Title: SAUSA300_1020 (Glycerophosphoryl diester phosphodiesterase family protein) in Staphylococcus aureus

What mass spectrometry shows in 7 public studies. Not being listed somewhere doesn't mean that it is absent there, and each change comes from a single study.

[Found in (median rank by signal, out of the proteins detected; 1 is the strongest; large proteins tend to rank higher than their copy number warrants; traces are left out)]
cultured cells [rank 650 of 1400 (6 studies, 480 to 750)]

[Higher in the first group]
6 µM L15 (5 h) vs DMSO [Staphylococcus aureus USA300 Lac (JE2) cells]: 1.9-fold (n=4)
cefazolin (16 µg/mL) vs untreated [Staphylococcus aureus USA300 JE2 cultures in BHI broth]: 3-fold (n=3)
growth on bovine serum vs growth on BHI [Staphylococcus aureus JE2 (MRSA) cultures grown on agar]: 7.4-fold (n=5)
growth in milk vs growth on BHI [Staphylococcus aureus JE2 (MRSA) cultures grown on agar]: 4.5-fold (n=5)

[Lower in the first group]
6 h vs 3 h of growth [secreted proteins from Staphylococcus aureus USA300 LAC cultures grown in TSB]: quantified only in 3 h (n=4)
16 h vs 3 h of growth [secreted proteins from Staphylococcus aureus USA300 LAC cultures grown in TSB]: 4.8-fold (n=4)
growth in milk vs growth on bovine serum [Staphylococcus aureus JE2 (MRSA) cultures grown on agar]: 1.5-fold (n=5)